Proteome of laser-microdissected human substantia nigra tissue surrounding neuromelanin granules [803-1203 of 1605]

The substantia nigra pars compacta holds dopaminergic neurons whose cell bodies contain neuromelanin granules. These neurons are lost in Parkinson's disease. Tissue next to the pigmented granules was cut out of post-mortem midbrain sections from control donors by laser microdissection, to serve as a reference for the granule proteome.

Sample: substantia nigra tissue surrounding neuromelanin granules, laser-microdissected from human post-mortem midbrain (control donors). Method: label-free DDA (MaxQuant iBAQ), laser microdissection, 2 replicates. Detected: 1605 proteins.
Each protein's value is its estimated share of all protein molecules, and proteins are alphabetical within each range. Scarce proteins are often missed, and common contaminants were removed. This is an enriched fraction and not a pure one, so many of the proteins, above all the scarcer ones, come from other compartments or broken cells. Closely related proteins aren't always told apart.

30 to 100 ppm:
- A2M, Alpha-2-macroglobulin
- AAAS, Aladin
- AARS1, Alanine--tRNA ligase, cytoplasmic
- ABI1, Abl interactor 1
- ACADVL, Very long-chain specific acyl-CoA dehydrogenase, mitochondrial
- ACAT2, Acetyl-CoA acetyltransferase, cytosolic
- ACTR1B, Beta-centractin
- ACTR2, Actin-related protein 2
- ADAM23, Disintegrin and metalloproteinase domain-containing protein 23
- ADISSP, Adipose-secreted signaling protein
- AHSA1, Activator of 90 kDa heat shock protein ATPase homolog 1
- ALCAM, CD166 antigen
- ANLN, Anillin
- AP2A2, AP-2 complex subunit alpha-2
- APMAP, Adipocyte plasma membrane-associated protein
- ARF5, ADP-ribosylation factor 5
- ARHGAP1, Rho GTPase-activating protein 1
- ARPC1A, Actin-related protein 2/3 complex subunit 1A
- ARPC5, Actin-related protein 2/3 complex subunit 5
- ATIC, Bifunctional purine biosynthesis protein ATIC
- ATP2B1, Plasma membrane calcium-transporting ATPase 1
- ATP2B4, Plasma membrane calcium-transporting ATPase 4
- BDH1, D-beta-hydroxybutyrate dehydrogenase, mitochondrial
- BPNT1, 3'(2'),5'-bisphosphate nucleotidase 1
- CADM1, Cell adhesion molecule 1
- CADPS, Calcium-dependent secretion activator 1
- CAMK2B, Calcium/calmodulin-dependent protein kinase type II subunit beta
- CAMK2G, Calcium/calmodulin-dependent protein kinase type II subunit gamma
- CAPG, Macrophage-capping protein
- CAPN1, Calpain-1 catalytic subunit
- CAPZB, F-actin-capping protein subunit beta
- CARHSP1, Calcium-regulated heat-stable protein 1
- CCDC6, Coiled-coil domain-containing protein 6
- CDC23, Cell division cycle protein 23 homolog
- CDC37, Hsp90 co-chaperone Cdc37
- CDS2, Phosphatidate cytidylyltransferase 2
- CDV3, Protein CDV3 homolog
- CETN2, Centrin-2
- CHMP4B, Charged multivesicular body protein 4b
- CHMP5, Charged multivesicular body protein 5
- CLUH, Clustered mitochondria protein homolog
- COL1A1, Collagen alpha-1(I) chain
- COMT, Catechol O-methyltransferase
- COPS2, COP9 signalosome complex subunit 2
- COPS5, COP9 signalosome complex subunit 5
- COPS6, COP9 signalosome complex subunit 6
- COPS7A, COP9 signalosome complex subunit 7a
- CPE, Carboxypeptidase E
- CPNE6, Copine-6
- CRAT, Carnitine O-acetyltransferase
- CSNK2A1/CSNK2A3, Casein kinase II subunit alpha
- CSNK2B, Casein kinase II subunit beta
- CTNNB1, Catenin beta-1
- CTTN, Src substrate cortactin
- CYFIP2, Cytoplasmic FMR1-interacting protein 2
- DNAJA1, DnaJ homolog subfamily A member 1
- DNAJB1, DnaJ homolog subfamily B member 1
- DNAJB6, DnaJ homolog subfamily B member 6
- DNAJC6, Auxilin
- DNM1L, Dynamin-1-like protein
- DPYSL4, Dihydropyrimidinase-related protein 4
- DYNC1I1, Cytoplasmic dynein 1 intermediate chain 1
- DYNC1I2, Cytoplasmic dynein 1 intermediate chain 2
- EEF1D, Elongation factor 1-delta
- EIF1/EIF1B, Eukaryotic translation initiation factor 1
- ENSA/ARPP19, Alpha-endosulfine
- EPB41L1, Band 4.1-like protein 1
- FDPS, Farnesyl pyrophosphate synthase
- FGA, Fibrinogen alpha chain
- FKBP4, Peptidyl-prolyl cis-trans isomerase FKBP4
- FN3K, Fructosamine-3-kinase
- GAD2, Glutamate decarboxylase 2
- GANAB, Neutral alpha-glucosidase AB
- GCLC, Glutamate--cysteine ligase catalytic subunit
- GDA, Guanine deaminase
- GJA1, Gap junction alpha-1 protein
- GLRX, Glutaredoxin-1
- GLS, Glutaminase kidney isoform, mitochondrial
- GLTP, Glycolipid transfer protein
- GMPR, GMP reductase 1
- GMPR2, GMP reductase 2
- GNA13, Guanine nucleotide-binding protein subunit alpha-13
- GNAI3, Guanine nucleotide-binding protein G(i) subunit alpha-3
- GPD2, Glycerol-3-phosphate dehydrogenase, mitochondrial
- GPS1, COP9 signalosome complex subunit 1
- GSK3A, Glycogen synthase kinase-3 alpha
- GSS, Glutathione synthetase
- GSTT1, Glutathione S-transferase theta-1
- GUK1, Guanylate kinase
- HARS1, Histidine--tRNA ligase, cytoplasmic
- HEBP2, Heme-binding protein 2
- HIBCH, 3-hydroxyisobutyryl-CoA hydrolase, mitochondrial
- HMOX2, Heme oxygenase 2
- HNRNPA0, Heterogeneous nuclear ribonucleoprotein A0
- HNRNPA1/HNRNPA1L3/HNRNPA1L2, Heterogeneous nuclear ribonucleoprotein A1
- HNRNPD, Heterogeneous nuclear ribonucleoprotein D0
- HNRNPH1, Heterogeneous nuclear ribonucleoprotein H
- HNRNPU, Heterogeneous nuclear ribonucleoprotein U
- HPCAL1, Hippocalcin-like protein 1
- HPX, Hemopexin
- HSDL2, Hydroxysteroid dehydrogenase-like protein 2
- IDH3G, Isocitrate dehydrogenase [NAD] subunit gamma, mitochondrial
- IGLC3/IGLC2/IGLC6/…, Immunoglobulin lambda constant 3
- INPP1, Inositol polyphosphate 1-phosphatase
- IVD, Isovaleryl-CoA dehydrogenase, mitochondrial
- JAM2, Junctional adhesion molecule B
- KIF5B, Kinesin-1 heavy chain
- KLC1, Kinesin light chain 1
- L1CAM, Neural cell adhesion molecule L1
- LDB1, LIM domain-binding protein 1
- LLGL1, Lethal(2) giant larvae protein homolog 1
- LRRC47, Leucine-rich repeat-containing protein 47
- MACROH2A1, Core histone macro-H2A.1
- MAOA, Amine oxidase [flavin-containing] A
- MAP2K2, Dual specificity mitogen-activated protein kinase kinase 2
- MAP4, Microtubule-associated protein 4
- MAT2A, S-adenosylmethionine synthase isoform type-2
- MBOAT7, Membrane-bound acylglycerophosphatidylinositol O-acyltransferase MBOAT7
- ME2, NAD-dependent malic enzyme, mitochondrial
- MMS19, MMS19 nucleotide excision repair protein homolog
- MPI, Mannose-6-phosphate isomerase
- MT-ND5, NADH-ubiquinone oxidoreductase chain 5
- MTCH2, Mitochondrial carrier homolog 2
- MTX2, Metaxin-2
- MYO5A, Unconventional myosin-Va
- NAGK, N-acetyl-D-glucosamine kinase
- NAP1L1, Nucleosome assembly protein 1-like 1
- NARS1, Asparagine--tRNA ligase, cytoplasmic
- NAXD, ATP-dependent (S)-NAD(P)H-hydrate dehydratase
- NAXE, NAD(P)H-hydrate epimerase
- NCAM2, Neural cell adhesion molecule 2
- NCEH1, Neutral cholesterol ester hydrolase 1
- NCKAP1, Nck-associated protein 1
- NCL, Nucleolin
- NDRG3, Protein NDRG3
- NDUFA13, NADH dehydrogenase [ubiquinone] 1 alpha subcomplex subunit 13
- NDUFA3, NADH dehydrogenase [ubiquinone] 1 alpha subcomplex subunit 3
- NDUFA7, NADH dehydrogenase [ubiquinone] 1 alpha subcomplex subunit 7
- NDUFAB1, Acyl carrier protein, mitochondrial
- NDUFB7, NADH dehydrogenase [ubiquinone] 1 beta subcomplex subunit 7
- NDUFS7, NADH dehydrogenase [ubiquinone] iron-sulfur protein 7, mitochondrial
- NECAP1, Adaptin ear-binding coat-associated protein 1
- NIPSNAP3A, Protein NipSnap homolog 3A
- NIT2, Omega-amidase NIT2
- NUDT5, ADP-sugar pyrophosphatase
- OAT, Ornithine aminotransferase, mitochondrial
- OPCML, Opioid-binding protein/cell adhesion molecule
- P4HB, Protein disulfide-isomerase
- PAICS, Bifunctional phosphoribosylaminoimidazole carboxylase/phosphoribosylaminoimidazole succinocarboxamide synthetase
- PBXIP1, Pre-B-cell leukemia transcription factor-interacting protein 1
- PDCD6IP, Programmed cell death 6-interacting protein
- PDE10A, cAMP and cAMP-inhibited cGMP 3',5'-cyclic phosphodiesterase 10A
- PDE2A, cGMP-dependent 3',5'-cyclic phosphodiesterase
- PDIA6, Protein disulfide-isomerase A6
- PFDN2, Prefoldin subunit 2
- PIP4K2A, Phosphatidylinositol 5-phosphate 4-kinase type-2 alpha
- PITHD1, PITH domain-containing protein 1
- PLCD1, 1-phosphatidylinositol 4,5-bisphosphate phosphodiesterase delta-1
- PLD3, 5'-3' exonuclease PLD3
- PPME1, Protein phosphatase methylesterase 1
- PPP2R2A, Serine/threonine-protein phosphatase 2A 55 kDa regulatory subunit B alpha isoform
- PRKAR1A, cAMP-dependent protein kinase type I-alpha regulatory subunit
- PRKAR2A, cAMP-dependent protein kinase type II-alpha regulatory subunit
- PRKCSH, Glucosidase 2 subunit beta
- PSMA1, Proteasome subunit alpha type-1
- PTGR1, Prostaglandin reductase 1
- PTPN11, Tyrosine-protein phosphatase non-receptor type 11
- PYGM, Glycogen phosphorylase, muscle form
- RAB18, Ras-related protein Rab-18
- RACK1, Small ribosomal subunit protein RACK1
- RCN2, Reticulocalbin-2
- REEP5, Receptor expression-enhancing protein 5
- RHEB, GTP-binding protein Rheb
- RPL11, Large ribosomal subunit protein uL5
- RPL18A, Large ribosomal subunit protein eL20
- RPL21, Large ribosomal subunit protein eL21
- RPL30, Large ribosomal subunit protein eL30
- RPL4, Large ribosomal subunit protein uL4
- RPL7, Large ribosomal subunit protein uL30
- RPN1, Dolichyl-diphosphooligosaccharide--protein glycosyltransferase subunit 1
- RPS13, Small ribosomal subunit protein uS15
- RPS17, Small ribosomal subunit protein eS17
- RPS21, Small ribosomal subunit protein eS21
- RPS23, Small ribosomal subunit protein uS12
- RPS3A, Small ribosomal subunit protein eS1
- RPS4X, Small ribosomal subunit protein eS4, X isoform
- RPS7, Small ribosomal subunit protein eS7
- RPS8, Small ribosomal subunit protein eS8
- RTCB, RNA-splicing ligase RtcB homolog
- RTN3, Reticulon-3
- RUVBL1, RuvB-like 1
- SAMM50, Sorting and assembly machinery component 50 homolog
- SBDS, Ribosome maturation protein SBDS
- SCAMP1, Secretory carrier-associated membrane protein 1
- SDR39U1, Epimerase family protein SDR39U1
- SEC22B, Vesicle-trafficking protein SEC22b
- SEPTIN9, Septin-9
- SFXN3, Sideroflexin-3
- SGTA, Small glutamine-rich tetratricopeptide repeat-containing protein alpha
- SGTB, Small glutamine-rich tetratricopeptide repeat-containing protein beta
- SLC16A1, Monocarboxylate transporter 1
- SLC44A2, Choline transporter-like protein 2
- SLC4A4, Electrogenic sodium bicarbonate cotransporter 1
- SLC8A2, Sodium/calcium exchanger 2
- SMAP1, Stromal membrane-associated protein 1
- SNRPD3, Small nuclear ribonucleoprotein Sm D3
- SNX12, Sorting nexin-12
- SPP1, Osteopontin
- SRP14, Signal recognition particle 14 kDa protein
- STXBP6, Syntaxin-binding protein 6
- SUGT1, Protein SGT1 homolog
- SULT4A1, Sulfotransferase 4A1
- SURF6, Surfeit locus protein 6
- TECR, Very-long-chain enoyl-CoA reductase
- TFAM, Transcription factor A, mitochondrial
- TMEM65, Transmembrane protein 65
- TOLLIP, Toll-interacting protein
- TPD52L2, Tumor protein D54
- TPRG1L, Tumor protein p63-regulated gene 1-like protein
- TRIM2, Tripartite motif-containing protein 2
- UBE2K, Ubiquitin-conjugating enzyme E2 K
- VPS26B, Vacuolar protein sorting-associated protein 26B
- VPS29, Vacuolar protein sorting-associated protein 29
- WARS1, Tryptophan--tRNA ligase, cytoplasmic

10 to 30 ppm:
- AAK1, AP2-associated protein kinase 1
- ACADM, Medium-chain specific acyl-CoA dehydrogenase, mitochondrial
- AFG3L2, Mitochondrial inner membrane m-AAA protease component AFG3L2
- AGK, Acylglycerol kinase, mitochondrial
- AGT, Angiotensinogen
- AIFM1, Apoptosis-inducing factor 1, mitochondrial
- AIMP2, Aminoacyl tRNA synthase complex-interacting multifunctional protein 2
- AIP, AH receptor-interacting protein
- AK2, Adenylate kinase 2, mitochondrial
- AK4, Adenylate kinase 4, mitochondrial
- AMPD2, AMP deaminase 2
- ANXA1, Annexin A1
- ANXA11, Annexin A11
- AP1B1, AP-1 complex subunit beta-1
- AP2S1, AP-2 complex subunit sigma
- ARL2, ADP-ribosylation factor-like protein 2
- ATP6AP1, V-type proton ATPase subunit S1
- C4A/C4B, Complement C4-A
- CAB39, Calcium-binding protein 39
- CAPN2, Calpain-2 catalytic subunit
- CARNS1, Carnosine synthase 1
- CARS1, Cysteine--tRNA ligase, cytoplasmic
- CAT, Catalase
- CDC40, Pre-mRNA-processing factor 17
- CDH2, Cadherin-2
- CDK5, Cyclin-dependent kinase 5
- CHCHD6, MICOS complex subunit MIC25
- CHMP6, Charged multivesicular body protein 6
- CHP1, Calcineurin B homologous protein 1
- CHPF2, Chondroitin sulfate glucuronyltransferase
- CISD2, CDGSH iron-sulfur domain-containing protein 2
- COPS4, COP9 signalosome complex subunit 4
- CORO1C, Coronin-1C
- CPNE5/CPNE8/CPNE9, Copine-5
- CTBP1, C-terminal-binding protein 1
- CYB5R1, NADH-cytochrome b5 reductase 1
- CYRIA, CYFIP-related Rac1 interactor A
- DARS1, Aspartate--tRNA ligase, cytoplasmic
- DBN1, Drebrin
- DCTN4, Dynactin subunit 4
- DDX1, ATP-dependent RNA helicase DDX1
- DENR, Density-regulated protein
- DHRS7, Dehydrogenase/reductase SDR family member 7
- DIABLO, Diablo IAP-binding mitochondrial protein
- DNAJA2, DnaJ homolog subfamily A member 2
- DTNA/DTNB, Dystrobrevin alpha
- DUSP3, Dual specificity protein phosphatase 3
- DYNC1LI2, Cytoplasmic dynein 1 light intermediate chain 2
- ECHDC1, Ethylmalonyl-CoA decarboxylase
- ERLIN2, Erlin-2
- ERP44, Endoplasmic reticulum resident protein 44
- EZR, Ezrin
- FASN, Fatty acid synthase
- FGG, Fibrinogen gamma chain
- FLOT1, Flotillin-1
- FMNL2/FMNL3, Formin-like protein 2
- G6PD, Glucose-6-phosphate 1-dehydrogenase
- GNA11, Guanine nucleotide-binding protein subunit alpha-11
- GNB5, Guanine nucleotide-binding protein subunit beta-5
- GSK3B, Glycogen synthase kinase-3 beta
- GSTK1, Glutathione S-transferase kappa 1
- HBG2/HBG1, Hemoglobin subunit gamma-2
- HDAC11, Histone deacetylase 11
- HIBADH, 3-hydroxyisobutyrate dehydrogenase, mitochondrial
- HNRNPH3, Heterogeneous nuclear ribonucleoprotein H3
- HNRNPM, Heterogeneous nuclear ribonucleoprotein M
- HNRNPUL2, Heterogeneous nuclear ribonucleoprotein U-like protein 2
- HP1BP3, Heterochromatin protein 1-binding protein 3
- HSD17B12, Very-long-chain 3-oxoacyl-CoA reductase
- IARS2, Isoleucine--tRNA ligase, mitochondrial
- INTS6L/INTS6, Integrator complex subunit 6-like
- IPO7, Importin-7
- IQSEC1, IQ motif and SEC7 domain-containing protein 1
- KCNA2, Potassium voltage-gated channel subfamily A member 2
- KCTD12, BTB/POZ domain-containing protein KCTD12
- KHSRP, Far upstream element-binding protein 2
- KPNA4, Importin subunit alpha-3
- LAMTOR3, Ragulator complex protein LAMTOR3
- LETM1, Mitochondrial proton/calcium exchanger protein
- LGALS3BP, Galectin-3-binding protein
- LONP1, Lon protease homolog, mitochondrial
- LRRC8C, Volume-regulated anion channel subunit LRRC8C
- LTA4H, Leukotriene A-4 hydrolase
- MACROD1, ADP-ribose glycohydrolase MACROD1
- MAT2B, Methionine adenosyltransferase 2 subunit beta
- MMUT, Methylmalonyl-CoA mutase, mitochondrial
- MPP2, MAGUK p55 subfamily member 2
- NADK2, NAD kinase 2, mitochondrial
- NECAB2, N-terminal EF-hand calcium-binding protein 2
- NRCAM, Neuronal cell adhesion molecule
- NSFL1C, NSFL1 cofactor p47
- NUDC, Nuclear migration protein nudC
- PAK2, Serine/threonine-protein kinase PAK 2
- PBRM1, Protein polybromo-1
- PCCB, Propionyl-CoA carboxylase beta chain, mitochondrial
- PDCD6, Programmed cell death protein 6
- PDIA4, Protein disulfide-isomerase A4
- PFDN1, Prefoldin subunit 1
- PFKL, ATP-dependent 6-phosphofructokinase, liver type
- PIR, Pirin
- PITPNA, Phosphatidylinositol transfer protein alpha isoform
- PLCB1, 1-phosphatidylinositol 4,5-bisphosphate phosphodiesterase beta-1
- PLIN3, Perilipin-3
- PLS3, Plastin-3
- PON2, Serum paraoxonase/arylesterase 2
- PPA1, Inorganic pyrophosphatase
- PPM1A, Protein phosphatase 1A
- PPP1CA, Serine/threonine-protein phosphatase PP1-alpha catalytic subunit
- PRKCG, Protein kinase C gamma type
- PRPF19, Pre-mRNA-processing factor 19
- PRPSAP2, Phosphoribosyl pyrophosphate synthase-associated protein 2
- PRXL2B, Prostamide/prostaglandin F synthase
- PSMA4, Proteasome subunit alpha type-4
- PSMA5, Proteasome subunit alpha type-5
- PSMB1, Proteasome subunit beta type-1
- PSMC1, 26S proteasome regulatory subunit 4
- PSMD10, 26S proteasome non-ATPase regulatory subunit 10
- PSMD5, 26S proteasome non-ATPase regulatory subunit 5
- PSMD8, 26S proteasome non-ATPase regulatory subunit 8
- PTGES2, Prostaglandin E synthase 2
- QKI, KH domain-containing RNA-binding protein QKI
- QPRT, Nicotinate-nucleotide pyrophosphorylase [carboxylating]
- RAB35, Ras-related protein Rab-35
- RAB4A, Ras-related protein Rab-4A
- RAD23B, UV excision repair protein RAD23 homolog B
- RAP1GAP, Rap1 GTPase-activating protein 1
- RAP2B, Ras-related protein Rap-2b
- RDH11, Retinol dehydrogenase 11
- RDX, Radixin
- RGS7, Regulator of G-protein signaling 7
- RNF40, E3 ubiquitin-protein ligase BRE1B
- RPL23A, Large ribosomal subunit protein uL23
- RPL32, Large ribosomal subunit protein eL32
- RPL9, Large ribosomal subunit protein uL6
- RPS10/RPS10P5, Small ribosomal subunit protein eS10
- RPS19, Small ribosomal subunit protein eS19
- RPS2, Small ribosomal subunit protein uS5
- RTL8C/RTL8B/RTL8A, Retrotransposon Gag-like protein 8C
- SARS1, Serine--tRNA ligase, cytoplasmic
- SCAMP3, Secretory carrier-associated membrane protein 3
- SCARB1, Scavenger receptor class B member 1
- SEC14L2, SEC14-like protein 2
- SEPTIN6, Septin-6
- SERPINB1, Leukocyte elastase inhibitor
- SFXN5, Sideroflexin-5
- SH3GL3, Endophilin-A3
- SLC12A2, Solute carrier family 12 member 2
- SLC25A1, Tricarboxylate transport protein, mitochondrial
- SLC6A9, Sodium- and chloride-dependent glycine transporter 1
- SLC8A1, Sodium/calcium exchanger 1
- SLC9A6, Sodium/hydrogen exchanger 6
- SLIRP, SRA stem-loop-interacting RNA-binding protein, mitochondrial
- SNRPD2, Small nuclear ribonucleoprotein Sm D2
- SRC, Proto-oncogene tyrosine-protein kinase Src
- SRSF1, Serine/arginine-rich splicing factor 1
- SRSF3, Serine/arginine-rich splicing factor 3
- STOM, Stomatin
- STOML2, Stomatin-like protein 2, mitochondrial
- SUB1, Activated RNA polymerase II transcriptional coactivator p15
- SV2A, Synaptic vesicle glycoprotein 2A
- SYN3, Synapsin-3
- SYT2, Synaptotagmin-2
- TAGLN2, Transgelin-2
- TIPRL, TIP41-like protein
- TMEM109, Voltage-gated monoatomic cation channel TMEM109
- TMEM126A, Transmembrane protein 126A
- TMEM33, Transmembrane protein 33
- TOM1L2, TOM1-like protein 2
- TPP1, Tripeptidyl-peptidase 1
- TRAP1, Heat shock protein 75 kDa, mitochondrial
- TSC22D1, TSC22 domain family protein 1
- TSN, Translin
- UBQLN4, Ubiquilin-4
- USP14, Ubiquitin carboxyl-terminal hydrolase 14
- VPS4B, Vacuolar protein sorting-associated protein 4B
- WASF1, Actin-binding protein WASF1
- WDR37, WD repeat-containing protein 37